## Proteome of pooled Type II fibres from human vastus lateralis before terbutaline treatment (1 to 418 of 2090)

Single fibres were dissected from freeze-dried thigh muscle biopsies of healthy young men and typed by dot blot for fast (MYH2) or slow (MYH7) myosin, keeping only pure fibres. Six fast-twitch (Type II) fibres per person were pooled and measured by label-free DIA proteomics. These biopsies were taken before 4 weeks of daily inhaled terbutaline, a selective beta2-adrenergic agonist.

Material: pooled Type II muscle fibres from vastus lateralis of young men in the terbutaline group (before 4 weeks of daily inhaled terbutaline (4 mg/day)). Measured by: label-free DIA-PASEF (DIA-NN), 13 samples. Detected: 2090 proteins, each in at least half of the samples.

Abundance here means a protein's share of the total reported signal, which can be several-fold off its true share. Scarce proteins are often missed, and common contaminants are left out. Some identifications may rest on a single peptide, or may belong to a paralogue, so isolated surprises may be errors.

| gene | name | amount (%) |
| --- | --- | --- |
| ACTA1 | Actin, alpha skeletal muscle | 4.1 |
| MYL1 | Myosin light chain 1/3, skeletal muscle isoform | 3.6 |
| MB | Myoglobin | 3.5 |
| MYH2 | Myosin-2 | 3.1 |
| TNNT3 | Troponin T, fast skeletal muscle | 3 |
| GAPDH | Glyceraldehyde-3-phosphate dehydrogenase | 2.3 |
| TPI1 | Triosephosphate isomerase | 2.2 |
| CKM | Creatine kinase M-type | 1.9 |
| HBA1 | Hemoglobin subunit alpha | 1.6 |
| ENO3 | Beta-enolase | 1.6 |
| CA3 | Carbonic anhydrase 3 | 1.5 |
| PGAM2 | Phosphoglycerate mutase 2 | 1.4 |
| HBB | Hemoglobin subunit beta | 1.3 |
| MYL11 | Myosin regulatory light chain 11 | 1.3 |
| TNNI2 | Troponin I, fast skeletal muscle | 1.3 |
| ATP5F1B | ATP synthase F(1) complex subunit beta, mitochondrial | 1.2 |
| TPM1 | Tropomyosin alpha-1 chain | 1.2 |
| LGALS1 | Galectin-1 | 1.2 |
| AK1 | Adenylate kinase isoenzyme 1 | 1.2 |
| LDHA | L-lactate dehydrogenase A chain | 1.2 |
| ATP2A1 | Sarcoplasmic/endoplasmic reticulum calcium ATPase 1 | 1 |
| FHL1 | Four and a half LIM domains protein 1 | 1 |
| ALDOA | Fructose-bisphosphate aldolase A | 0.97 |
| MDH1 | Malate dehydrogenase, cytoplasmic | 0.95 |
| MYBPC1 | Myosin-binding protein C, slow-type | 0.92 |
| PYGM | Glycogen phosphorylase, muscle form | 0.88 |
| PGK1 | Phosphoglycerate kinase 1 | 0.76 |
| PKM | Pyruvate kinase PKM | 0.74 |
| TNNC2 | Troponin C, skeletal muscle | 0.63 |
| ACTN3 | Alpha-actinin-3 | 0.61 |
| ACTN2 | Alpha-actinin-2 | 0.59 |
| LDB3 | LIM domain-binding protein 3 | 0.58 |
| CKMT2 | Creatine kinase S-type, mitochondrial | 0.52 |
| CASQ1 | Calsequestrin-1 | 0.52 |
| ALB | Albumin | 0.51 |
| DES | Desmin | 0.5 |
| ACO2 | Aconitate hydratase, mitochondrial | 0.45 |
| PDLIM5 | PDZ and LIM domain protein 5 | 0.42 |
| MDH2 | Malate dehydrogenase, mitochondrial | 0.41 |
| FLNC | Filamin-C | 0.37 |
| UQCRB | Cytochrome b-c1 complex subunit 7 | 0.36 |
| NIPSNAP2 | Protein NipSnap homolog 2 | 0.35 |
| HSPA8 | Heat shock cognate 71 kDa protein | 0.35 |
| CRYAB | Alpha-crystallin B chain | 0.34 |
| MYH7 | Myosin-7 | 0.32 |
| TPM2 | Tropomyosin beta chain | 0.32 |
| ATP5F1A | ATP synthase F(1) complex subunit alpha, mitochondrial | 0.32 |
| PDLIM3 | PDZ and LIM domain protein 3 | 0.32 |
| GOT1 | Aspartate aminotransferase, cytoplasmic | 0.32 |
| FABP3 | Fatty acid-binding protein, heart | 0.32 |
| VDAC1 | Non-selective voltage-gated ion channel VDAC1 | 0.31 |
| PGM1 | Phosphoglucomutase-1 | 0.31 |
| MYOT | Myotilin | 0.31 |
| MYH1 | Myosin-1 | 0.3 |
| MYOM2 | Myomesin-2 | 0.3 |
| TCAP | Telethonin | 0.28 |
| NEB | Nebulin | 0.28 |
| MYOZ1 | Myozenin-1 | 0.27 |
| GPI | Glucose-6-phosphate isomerase | 0.27 |
| IDH2 | Isocitrate dehydrogenase [NADP], mitochondrial | 0.27 |
| COX4I1 | Cytochrome c oxidase subunit 4 isoform 1, mitochondrial | 0.27 |
| DBI | Acyl-CoA-binding protein | 0.27 |
| COX6B1 | Cytochrome c oxidase subunit 6B1 | 0.26 |
| PFKM | ATP-dependent 6-phosphofructokinase, muscle type | 0.25 |
| GPD1 | Glycerol-3-phosphate dehydrogenase [NAD(+)], cytoplasmic | 0.25 |
| CS | Citrate synthase, mitochondrial | 0.25 |
| ACTBL2 | Beta-actin-like protein 2 | 0.24 |
| ACAT1 | Acetyl-CoA acetyltransferase, mitochondrial | 0.24 |
| ENO1 | Alpha-enolase | 0.24 |
| COX5B | Cytochrome c oxidase subunit 5B, mitochondrial | 0.24 |
| PRDX3 | Thioredoxin-dependent peroxide reductase, mitochondrial | 0.23 |
| ACYP2 | Acylphosphatase-2 | 0.23 |
| IGHG1 | Immunoglobulin heavy constant gamma 1 | 0.22 |
| PDLIM7 | PDZ and LIM domain protein 7 | 0.22 |
| PARK7 | Parkinson disease protein 7 | 0.22 |
| PADI2 | Protein-arginine deiminase type-2 | 0.21 |
| HSPB6 | Heat shock protein beta-6 | 0.21 |
| PRDX2 | Peroxiredoxin-2 | 0.21 |
| ANXA6 | Annexin A6 | 0.21 |
| ATP5PD | ATP synthase peripheral stalk subunit d, mitochondrial | 0.2 |
| TUBB4B | Tubulin beta-4B chain | 0.2 |
| GLO1 | Lactoylglutathione lyase | 0.2 |
| PRDX6 | Peroxiredoxin-6 | 0.2 |
| NDUFS1 | NADH-ubiquinone oxidoreductase 75 kDa subunit, mitochondrial | 0.2 |
| PDHB | Pyruvate dehydrogenase E1 component subunit beta, mitochondrial | 0.19 |
| UQCRC1 | Cytochrome b-c1 complex subunit 1, mitochondrial | 0.19 |
| AKR1B1 | Aldo-keto reductase family 1 member B1 | 0.19 |
| CFL2 | Cofilin-2 | 0.19 |
| MT-CO2 | Cytochrome c oxidase subunit 2 | 0.18 |
| HSPA2 | Heat shock-related 70 kDa protein 2 | 0.18 |
| MYBPC2 | Myosin-binding protein C, fast-type | 0.18 |
| HSPB1 | Heat shock protein beta-1 | 0.18 |
| DECR1 | 2,4-dienoyl-CoA reductase [(3E)-enoyl-CoA-producing], mitochondrial | 0.17 |
| AAMDC | Mth938 domain-containing protein | 0.17 |
| NDUFA8 | NADH dehydrogenase [ubiquinone] 1 alpha subcomplex subunit 8 | 0.17 |
| KLHL41 | Kelch-like protein 41 | 0.17 |
| HBD | Hemoglobin subunit delta | 0.17 |
| VDAC2 | Non-selective voltage-gated ion channel VDAC2 | 0.17 |
| PEBP1 | Phosphatidylethanolamine-binding protein 1 | 0.17 |
| YWHAG | 14-3-3 protein gamma | 0.17 |
| UGP2 | UTP--glucose-1-phosphate uridylyltransferase | 0.17 |
| MYOM1 | Myomesin-1 | 0.17 |
| S100A1 | Protein S100-A1 | 0.16 |
| HSPA1A | Heat shock 70 kDa protein 1A | 0.16 |
| GOT2 | Aspartate aminotransferase, mitochondrial | 0.16 |
| MYOZ3 | Myozenin-3 | 0.16 |
| HSPA9 | Stress-70 protein, mitochondrial | 0.16 |
| TUBB | Tubulin beta chain | 0.16 |
| EEF1A2 | Elongation factor 1-alpha 2 | 0.15 |
| POTEI | POTE ankyrin domain family member I | 0.15 |
| SERPINA1 | Alpha-1-antitrypsin | 0.15 |
| PRDX1 | Peroxiredoxin-1 | 0.15 |
| SRL | Sarcalumenin | 0.15 |
| SLC25A4 | ADP/ATP translocase 1 | 0.15 |
| ACADM | Medium-chain specific acyl-CoA dehydrogenase, mitochondrial | 0.14 |
| TXN | Thioredoxin | 0.14 |
| HSP90AB1 | Heat shock protein HSP 90-beta | 0.14 |
| GSTM2 | Glutathione S-transferase Mu 2 | 0.14 |
| AGL | Glycogen debranching enzyme | 0.14 |
| TF | Serotransferrin | 0.14 |
| COX5A | Cytochrome c oxidase subunit 5A, mitochondrial | 0.14 |
| SOD1 | Superoxide dismutase [Cu-Zn] | 0.14 |
| SDHB | Succinate dehydrogenase [ubiquinone] iron-sulfur subunit, mitochondrial | 0.14 |
| H2BC12 | Histone H2B type 1-K | 0.14 |
| NDUFB9 | NADH dehydrogenase [ubiquinone] 1 beta subcomplex subunit 9 | 0.14 |
| BIN1 | Myc box-dependent-interacting protein 1 | 0.14 |
| HSP90AA1 | Heat shock protein HSP 90-alpha | 0.13 |
| AMPD1 | AMP deaminase 1 | 0.13 |
| UQCRFS1 | Cytochrome b-c1 complex subunit Rieske, mitochondrial | 0.13 |
| HADHA | Trifunctional enzyme subunit alpha, mitochondrial | 0.13 |
| FTH1 | Ferritin heavy chain | 0.13 |
| ACADVL | Very long-chain specific acyl-CoA dehydrogenase, mitochondrial | 0.13 |
| HADHB | Trifunctional enzyme subunit beta, mitochondrial | 0.12 |
| PFN1 | Profilin-1 | 0.12 |
| HSPE1 | 10 kDa heat shock protein, mitochondrial | 0.12 |
| CA2 | Carbonic anhydrase 2 | 0.12 |
| NDUFA4 | Cytochrome c oxidase subunit NDUFA4 | 0.12 |
| ANXA5 | Annexin A5 | 0.12 |
| HADH | Hydroxyacyl-coenzyme A dehydrogenase, mitochondrial | 0.12 |
| SUCLG1 | Succinate--CoA ligase [ADP/GDP-forming] subunit alpha, mitochondrial | 0.11 |
| TRIM72 | Tripartite motif-containing protein 72 | 0.11 |
| CSRP3 | Cysteine and glycine-rich protein 3 | 0.11 |
| DLD | Dihydrolipoyl dehydrogenase, mitochondrial | 0.11 |
| CASQ2 | Calsequestrin-2 | 0.11 |
| OGDH | 2-oxoglutarate dehydrogenase complex component E1 | 0.11 |
| VDAC3 | Non-selective voltage-gated ion channel VDAC3 | 0.11 |
| NUTF2 | Nuclear transport factor 2 | 0.11 |
| MYH4 | Myosin-4 | 0.11 |
| SUCLA2 | Succinate--CoA ligase [ADP-forming] subunit beta, mitochondrial | 0.11 |
| PCBD2 | Pterin-4-alpha-carbinolamine dehydratase 2 | 0.11 |
| IGKC | Immunoglobulin kappa constant | 0.11 |
| ATP5PO | ATP synthase peripheral stalk subunit OSCP, mitochondrial | 0.11 |
| TUBA4A | Tubulin alpha-4A chain | 0.11 |
| NDUFB4 | NADH dehydrogenase [ubiquinone] 1 beta subcomplex subunit 4 | 0.1 |
| TTN | Titin | 0.1 |
| CALM1 | Calmodulin-1 | 0.1 |
| MIF | Macrophage migration inhibitory factor | 0.1 |
| COL6A2 | Collagen alpha-2(VI) chain | 0.1 |
| ESD | S-formylglutathione hydrolase | 0.1 |
| QDPR | Dihydropteridine reductase | 0.1 |
| NT5C3A | Cytosolic 5'-nucleotidase 3A | 0.099 |
| H2AC4 | Histone H2A type 1-B/E | 0.097 |
| FBP2 | Fructose-1,6-bisphosphatase isozyme 2 | 0.096 |
| TMOD4 | Tropomodulin-4 | 0.096 |
| ECHS1 | Enoyl-CoA hydratase, mitochondrial | 0.095 |
| PRDX5 | Peroxiredoxin-5, mitochondrial | 0.094 |
| UQCRC2 | Cytochrome b-c1 complex subunit 2, mitochondrial | 0.094 |
| HINT1 | Adenosine 5'-monophosphoramidase HINT1 | 0.094 |
| CISD1 | CDGSH iron-sulfur domain-containing protein 1 | 0.093 |
| ATP5MK | ATP synthase F(0) complex subunit k, mitochondrial | 0.093 |
| MYL2 | Myosin regulatory light chain 2, ventricular/cardiac muscle isoform | 0.092 |
| NDUFS5 | NADH dehydrogenase [ubiquinone] iron-sulfur protein 5 | 0.091 |
| P4HB | Protein disulfide-isomerase | 0.091 |
| ANKRD2 | Ankyrin repeat domain-containing protein 2 | 0.091 |
| SOD2 | Superoxide dismutase [Mn], mitochondrial | 0.091 |
| PCMT1 | Protein-L-isoaspartate(D-aspartate) O-methyltransferase | 0.09 |
| CYC1 | Cytochrome c1, heme protein, mitochondrial | 0.09 |
| ENO2 | Gamma-enolase | 0.09 |
| ATP5MF | ATP synthase F(0) complex subunit f, mitochondrial | 0.089 |
| COX7A1 | Cytochrome c oxidase subunit 7A1, mitochondrial | 0.087 |
| NDUFV1 | NADH dehydrogenase [ubiquinone] flavoprotein 1, mitochondrial | 0.087 |
| NDUFV2 | NADH dehydrogenase [ubiquinone] flavoprotein 2, mitochondrial | 0.087 |
| ECI1 | Enoyl-CoA delta isomerase 1, mitochondrial | 0.087 |
| ADSS1 | Adenylosuccinate synthetase isozyme 1 | 0.086 |
| ATP5ME | ATP synthase F(0) complex subunit e, mitochondrial | 0.086 |
| HSPB7 | Heat shock protein beta-7 | 0.085 |
| IGHA1 | Immunoglobulin heavy constant alpha 1 | 0.084 |
| LMNA | Prelamin-A/C | 0.082 |
| LDHB | L-lactate dehydrogenase B chain | 0.082 |
| ACSL1 | Long-chain-fatty-acid--CoA ligase 1 | 0.081 |
| ECH1 | Delta(3,5)-Delta(2,4)-dienoyl-CoA isomerase, mitochondrial | 0.081 |
| DLST | Dihydrolipoyllysine-residue succinyltransferase component of 2-oxoglutarate dehydrogenase complex, mitochondrial | 0.08 |
| CA1 | Carbonic anhydrase 1 | 0.08 |
| ALDH4A1 | Delta-1-pyrroline-5-carboxylate dehydrogenase, mitochondrial | 0.079 |
| VIM | Vimentin | 0.078 |
| ETFB | Electron transfer flavoprotein subunit beta | 0.077 |
| NDUFA10 | NADH dehydrogenase [ubiquinone] 1 alpha subcomplex subunit 10, mitochondrial | 0.077 |
| COQ9 | Ubiquinone biosynthesis protein COQ9, mitochondrial | 0.076 |
| NPEPPS | Puromycin-sensitive aminopeptidase | 0.074 |
| HSPB8 | Heat shock protein beta-8 | 0.074 |
| FH | Fumarate hydratase, mitochondrial | 0.073 |
| SYNPO2 | Synaptopodin-2 | 0.073 |
| DYNLL2 | Dynein light chain 2, cytoplasmic | 0.072 |
| DDAH1 | N(G),N(G)-dimethylarginine dimethylaminohydrolase 1 | 0.072 |
| APOA1 | Apolipoprotein A-I | 0.072 |
| GSTM3 | Glutathione S-transferase Mu 3 | 0.071 |
| SAR1B | Small COPII coat GTPase SAR1B | 0.071 |
| OLA1 | Obg-like ATPase 1 | 0.07 |
| HSPD1 | 60 kDa heat shock protein, mitochondrial | 0.07 |
| GSTP1 | Glutathione S-transferase P | 0.07 |
| C1QBP | Complement component 1 Q subcomponent-binding protein, mitochondrial | 0.069 |
| PPIA | Peptidyl-prolyl cis-trans isomerase A | 0.068 |
| LMCD1 | LIM and cysteine-rich domains protein 1 | 0.067 |
| COX6C | Cytochrome c oxidase subunit 6C | 0.067 |
| YWHAE | 14-3-3 protein epsilon | 0.067 |
| GPD1L | Glycerol-3-phosphate dehydrogenase 1-like protein | 0.066 |
| ACTB | Actin, cytoplasmic 1 | 0.066 |
| TPM3 | Tropomyosin alpha-3 chain | 0.066 |
| SMPX | Small muscular protein | 0.065 |
| LRRC20 | Leucine-rich repeat-containing protein 20 | 0.065 |
| S100A9 | Protein S100-A9 | 0.064 |
| S100A13 | Protein S100-A13 | 0.064 |
| AIFM1 | Apoptosis-inducing factor 1, mitochondrial | 0.064 |
| ATP5F1C | ATP synthase F(1) complex subunit gamma, mitochondrial | 0.064 |
| SYNM | Synemin | 0.062 |
| RPS27A | Ubiquitin-ribosomal protein eS31 fusion protein | 0.062 |
| CYCS | Cytochrome c | 0.062 |
| GYS1 | Glycogen [starch] synthase, muscle | 0.062 |
| PDHX | Pyruvate dehydrogenase protein X component, mitochondrial | 0.06 |
| ADPRHL1 | Inactive ADP-ribosyltransferase ARH2 | 0.06 |
| A0A0B4J2D5 |  | 0.06 |
| DLAT | Dihydrolipoyllysine-residue acetyltransferase component of pyruvate dehydrogenase complex, mitochondrial | 0.06 |
| STBD1 | Starch-binding domain-containing protein 1 | 0.06 |
| IGLC2 | Immunoglobulin lambda constant 2 | 0.059 |
| MYL3 | Myosin light chain 3 | 0.059 |
| IMMT | MICOS complex subunit MIC60 | 0.058 |
| TATDN1 | Deoxyribonuclease TATDN1 | 0.058 |
| COL6A3 | Collagen alpha-3(VI) chain | 0.057 |
| RTN2 | Reticulon-2 | 0.057 |
| DUSP3 | Dual specificity protein phosphatase 3 | 0.057 |
| YWHAZ | 14-3-3 protein zeta/delta | 0.056 |
| TNNT1 | Troponin T, slow skeletal muscle | 0.056 |
| NNT | NAD(P) transhydrogenase, mitochondrial | 0.055 |
| COL6A1 | Collagen alpha-1(VI) chain | 0.054 |
| RPLP2 | Large ribosomal subunit protein P2 | 0.054 |
| CAPZB | F-actin-capping protein subunit beta | 0.054 |
| CHCHD3 | MICOS complex subunit MIC19 | 0.054 |
| EEF2 | Elongation factor 2 | 0.054 |
| TUFM | Elongation factor Tu, mitochondrial | 0.054 |
| UQCRH | Cytochrome b-c1 complex subunit 6, mitochondrial | 0.053 |
| COX7C | Cytochrome c oxidase subunit 7C, mitochondrial | 0.053 |
| MSN | Moesin | 0.052 |
| NDUFAB1 | Acyl carrier protein, mitochondrial | 0.052 |
| ACOT2 | Acyl-coenzyme A thioesterase 2, mitochondrial | 0.052 |
| DYSF | Dysferlin | 0.052 |
| EEF1G | Elongation factor 1-gamma | 0.052 |
| PHPT1 | 14 kDa phosphohistidine phosphatase | 0.051 |
| HEBP2 | Heme-binding protein 2 | 0.051 |
| MACROD1 | ADP-ribose glycohydrolase MACROD1 | 0.051 |
| FKBP3 | Peptidyl-prolyl cis-trans isomerase FKBP3 | 0.051 |
| RAN | GTP-binding nuclear protein Ran | 0.051 |
| MYOM3 | Myomesin-3 | 0.05 |
| NDUFA2 | NADH dehydrogenase [ubiquinone] 1 alpha subcomplex subunit 2 | 0.05 |
| PHB1 | Prohibitin 1 | 0.05 |
| KLHL40 | Kelch-like protein 40 | 0.05 |
| LYPLA1 | Acyl-protein thioesterase 1 | 0.049 |
| ETFA | Electron transfer flavoprotein subunit alpha, mitochondrial | 0.049 |
| POTEF | POTE ankyrin domain family member F | 0.049 |
| ABHD14B | Putative protein-lysine deacylase ABHD14B | 0.049 |
| CMBL | Carboxymethylenebutenolidase homolog | 0.048 |
| PPP2CB | Serine/threonine-protein phosphatase 2A catalytic subunit beta isoform | 0.048 |
| MYH3 | Myosin-3 | 0.048 |
| RAB1B | Ras-related protein Rab-1B | 0.048 |
| ACADS | Short-chain specific acyl-CoA dehydrogenase, mitochondrial | 0.048 |
| PRKAR1A | cAMP-dependent protein kinase type I-alpha regulatory subunit | 0.047 |
| HIBADH | 3-hydroxyisobutyrate dehydrogenase, mitochondrial | 0.047 |
| GDI2 | Rab GDP dissociation inhibitor beta | 0.047 |
| PSMD4 | 26S proteasome non-ATPase regulatory subunit 4 | 0.046 |
| HIBCH | 3-hydroxyisobutyryl-CoA hydrolase, mitochondrial | 0.046 |
| AK2 | Adenylate kinase 2, mitochondrial | 0.046 |
| PLEC | Plectin | 0.046 |
| PFN2 | Profilin-2 | 0.046 |
| EIF5A | Eukaryotic translation initiation factor 5A-1 | 0.045 |
| CYB5R3 | NADH-cytochrome b5 reductase 3 | 0.045 |
| ACAA2 | 3-ketoacyl-CoA thiolase, mitochondrial | 0.045 |
| EEF1D | Elongation factor 1-delta | 0.045 |
| NDUFB3 | NADH dehydrogenase [ubiquinone] 1 beta subcomplex subunit 3 | 0.045 |
| NDUFB8 | NADH dehydrogenase [ubiquinone] 1 beta subcomplex subunit 8, mitochondrial | 0.045 |
| PPIF | Peptidyl-prolyl cis-trans isomerase F, mitochondrial | 0.045 |
| CRAT | Carnitine O-acetyltransferase | 0.044 |
| MYBPH | Myosin-binding protein H | 0.044 |
| APEH | Acylamino-acid-releasing enzyme | 0.044 |
| CAPZA2 | F-actin-capping protein subunit alpha-2 | 0.044 |
| EPHX1 | Epoxide hydrolase 1 | 0.043 |
| ALDH9A1 | 4-trimethylaminobutyraldehyde dehydrogenase | 0.043 |
| GSN | Gelsolin | 0.043 |
| NDUFA13 | NADH dehydrogenase [ubiquinone] 1 alpha subcomplex subunit 13 | 0.042 |
| FAM162A | Protein FAM162A | 0.042 |
| NDUFA7 | NADH dehydrogenase [ubiquinone] 1 alpha subcomplex subunit 7 | 0.042 |
| COX7A2 | Cytochrome c oxidase subunit 7A2, mitochondrial | 0.041 |
| NAP1L4 | Nucleosome assembly protein 1-like 4 | 0.041 |
| DCN | Decorin | 0.041 |
| ALDH6A1 | Methylmalonate-semialdehyde/malonate-semialdehyde dehydrogenase [acylating], mitochondrial | 0.041 |
| NDUFS2 | NADH dehydrogenase [ubiquinone] iron-sulfur protein 2, mitochondrial | 0.041 |
| ANXA2 | Annexin A2 | 0.041 |
| VAPA | Vesicle-associated membrane protein-associated protein A | 0.041 |
| ATP1A2 | Sodium/potassium-transporting ATPase subunit alpha-2 | 0.04 |
| STIP1 | Stress-induced-phosphoprotein 1 | 0.04 |
| VAPB | Vesicle-associated membrane protein-associated protein B/C | 0.04 |
| NDUFA9 | NADH dehydrogenase [ubiquinone] 1 alpha subcomplex subunit 9, mitochondrial | 0.04 |
| EIF4H | Eukaryotic translation initiation factor 4H | 0.04 |
| CSTB | Cystatin-B | 0.04 |
| PDHA1 | Pyruvate dehydrogenase E1 component subunit alpha, somatic form, mitochondrial | 0.039 |
| SDHA | Succinate dehydrogenase [ubiquinone] flavoprotein subunit, mitochondrial | 0.039 |
| SLC25A3 | Solute carrier family 25 member 3 | 0.039 |
| ATP5PF | ATP synthase peripheral stalk subunit F6, mitochondrial | 0.039 |
| PSMA1 | Proteasome subunit alpha type-1 | 0.038 |
| TALDO1 | Transaldolase | 0.038 |
| ALDH1A1 | Aldehyde dehydrogenase 1A1 | 0.038 |
| GPT | Alanine aminotransferase 1 | 0.038 |
| MYLK2 | Myosin light chain kinase 2, skeletal/cardiac muscle | 0.038 |
| CAPN3 | Calpain-3 | 0.038 |
| ALDOC | Fructose-bisphosphate aldolase C | 0.037 |
| WDR1 | WD repeat-containing protein 1 | 0.037 |
| NDUFA6 | NADH dehydrogenase [ubiquinone] 1 alpha subcomplex subunit 6 | 0.037 |
| GRHPR | Glyoxylate reductase/hydroxypyruvate reductase | 0.037 |
| IGHG2 | Immunoglobulin heavy constant gamma 2 | 0.037 |
| PTGR2 | Prostaglandin reductase 2 | 0.037 |
| ATP5MG | ATP synthase F(0) complex subunit g, mitochondrial | 0.036 |
| DGLUCY | D-glutamate cyclase, mitochondrial | 0.036 |
| ST13 | Hsc70-interacting protein | 0.036 |
| MT-ATP8 | ATP synthase F(0) complex subunit 8 | 0.036 |
| NRAP | Nebulin-related-anchoring protein | 0.036 |
| COQ8A | Atypical kinase COQ8A, mitochondrial | 0.036 |
| PSMB1 | Proteasome subunit beta type-1 | 0.036 |
| HPX | Hemopexin | 0.036 |
| GAMT | Guanidinoacetate N-methyltransferase | 0.035 |
| SLC25A12 | Electrogenic aspartate/glutamate antiporter SLC25A12, mitochondrial | 0.035 |
| CAP2 | Adenylyl cyclase-associated protein 2 | 0.035 |
| GSTT1 | Glutathione S-transferase theta-1 | 0.035 |
| EEF1B2 | Elongation factor 1-beta | 0.035 |
| NDUFB10 | NADH dehydrogenase [ubiquinone] 1 beta subcomplex subunit 10 | 0.034 |
| SELENBP1 | Methanethiol oxidase | 0.034 |
| CUTA | Protein CutA | 0.034 |
| PPP2R1A | Serine/threonine-protein phosphatase 2A 65 kDa regulatory subunit A alpha isoform | 0.034 |
| SH3BGR | SH3 domain-binding glutamic acid-rich protein | 0.034 |
| SLIRP | SRA stem-loop-interacting RNA-binding protein, mitochondrial | 0.034 |
| USP14 | Ubiquitin carboxyl-terminal hydrolase 14 | 0.034 |
| NDRG2 | Protein NDRG2 | 0.033 |
| UBA1 | Ubiquitin-like modifier-activating enzyme 1 | 0.033 |
| SLC25A11 | Mitochondrial 2-oxoglutarate/malate carrier protein | 0.033 |
| PSAP | Prosaposin | 0.033 |
| TXN2 | Thioredoxin, mitochondrial | 0.033 |
| COX17 | Cytochrome c oxidase copper chaperone | 0.033 |
| CALR | Calreticulin | 0.033 |
| SAMM50 | Sorting and assembly machinery component 50 homolog | 0.032 |
| ARHGDIA | Rho GDP-dissociation inhibitor 1 | 0.032 |
| BAG3 | BAG family molecular chaperone regulator 3 | 0.032 |
| HSPB2 | Heat shock protein beta-2 | 0.032 |
| TNNC1 | Troponin C, slow skeletal and cardiac muscles | 0.032 |
| VCP | Transitional endoplasmic reticulum ATPase | 0.032 |
| GNAI2 | Guanine nucleotide-binding protein G(i) subunit alpha-2 | 0.032 |
| NDUFS6 | NADH dehydrogenase [ubiquinone] iron-sulfur protein 6, mitochondrial | 0.032 |
| BSG | Basigin | 0.032 |
| CDH13 | Cadherin-13 | 0.032 |
| CACNA2D1 | Voltage-dependent calcium channel subunit alpha-2/delta-1 | 0.032 |
| NDUFA5 | NADH dehydrogenase [ubiquinone] 1 alpha subcomplex subunit 5 | 0.031 |
| PHKG1 | Phosphorylase b kinase gamma catalytic chain, skeletal muscle/heart isoform | 0.031 |
| ATP5PB | ATP synthase peripheral stalk subunit b, mitochondrial | 0.031 |
| GSTO1 | Glutathione S-transferase omega-1 | 0.031 |
| ADHFE1 | Hydroxyacid-oxoacid transhydrogenase, mitochondrial | 0.031 |
| MUSTN1 | Musculoskeletal embryonic nuclear protein 1 | 0.031 |
| PSMA5 | Proteasome subunit alpha type-5 | 0.031 |
| RPLP1 | Large ribosomal subunit protein P1 | 0.031 |
| ETFDH | Electron transfer flavoprotein-ubiquinone oxidoreductase, mitochondrial | 0.03 |
| HSDL2 | Hydroxysteroid dehydrogenase-like protein 2 | 0.03 |
| IDH3A | Isocitrate dehydrogenase [NAD] subunit alpha, mitochondrial | 0.03 |
| SYNPO | Synaptopodin | 0.03 |
| DDT | D-dopachrome decarboxylase | 0.029 |
| UBE2V2 | Ubiquitin-conjugating enzyme E2 variant 2 | 0.029 |
| RACK1 | Small ribosomal subunit protein RACK1 | 0.029 |
| FHL3 | Four and a half LIM domains protein 3 | 0.029 |
| NME2 | Nucleoside diphosphate kinase B | 0.028 |
| NDUFS4 | NADH dehydrogenase [ubiquinone] iron-sulfur protein 4, mitochondrial | 0.028 |
| UQCRQ | Cytochrome b-c1 complex subunit 8 | 0.028 |
| HSPA5 | Endoplasmic reticulum chaperone BiP | 0.028 |
| RAB7A | Ras-related protein Rab-7a | 0.028 |
| RYR1 | Ryanodine receptor 1 | 0.028 |
| NDUFS7 | NADH dehydrogenase [ubiquinone] iron-sulfur protein 7, mitochondrial | 0.027 |
| CALU | Calumenin | 0.027 |
| GYG1 | Glycogenin-1 | 0.027 |
| ATP2A2 | Sarcoplasmic/endoplasmic reticulum calcium ATPase 2 | 0.027 |
| ANXA11 | Annexin A11 | 0.027 |
| EIF4A2 | Eukaryotic initiation factor 4A-II | 0.027 |
| APOD | Apolipoprotein D | 0.027 |
| NSFL1C | NSFL1 cofactor p47 | 0.027 |
| SMYD1 | Histone-lysine N-methyltransferase SMYD1 | 0.027 |
| ALDH1B1 | Aldehyde dehydrogenase X, mitochondrial | 0.027 |
| BANF1 | Barrier-to-autointegration factor | 0.027 |
| PRKAR2A | cAMP-dependent protein kinase type II-alpha regulatory subunit | 0.026 |
| OGN | Mimecan | 0.026 |
| UBE2N | Ubiquitin-conjugating enzyme E2 N | 0.026 |
| UNC45B | Protein unc-45 homolog B | 0.026 |
| FHOD1 | FH1/FH2 domain-containing protein 1 | 0.026 |
| CYB5R1 | NADH-cytochrome b5 reductase 1 | 0.026 |
| C3 | Complement C3 | 0.026 |
| CRYZ | Quinone oxidoreductase | 0.026 |
| CMC1 | COX assembly mitochondrial protein homolog | 0.026 |
| ATP5F1D | ATP synthase F(1) complex subunit delta, mitochondrial | 0.026 |
| SPR | Sepiapterin reductase | 0.025 |
| CAMK2B | Calcium/calmodulin-dependent protein kinase type II subunit beta | 0.025 |
| LYZ | Lysozyme C | 0.025 |
| ANXA7 | Annexin A7 | 0.025 |
| CAT | Catalase | 0.025 |
| TXNL1 | Thioredoxin-like protein 1 | 0.025 |
| FGA | Fibrinogen alpha chain | 0.024 |
| HBG1 | Hemoglobin subunit gamma-1 | 0.024 |
| ALDH1L1 | Cytosolic 10-formyltetrahydrofolate dehydrogenase | 0.024 |

Fast contractile isoforms (MYH2, MYL1, TNNT3, TNNI2, TNNC2, ACTN3) and glycolytic enzymes (GAPDH, TPI1, ENO3, LDHA, PGK1) are prominent, as expected for glycolytic fibres. Haemoglobin and albumin come from blood adhering to the fibres.